== Sus scrofa Catechol O-methyltransferase (A0A8D0TDA2) ==

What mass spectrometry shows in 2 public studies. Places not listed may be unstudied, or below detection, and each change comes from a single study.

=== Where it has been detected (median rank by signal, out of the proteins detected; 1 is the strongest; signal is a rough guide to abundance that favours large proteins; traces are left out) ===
- small intestine submucosa; no. 360 of 1300 (1 study)
- vocal fold; no. 400 of 1600 (1 study)
- pituitary gland; no. 2300 of 6400 (1 study)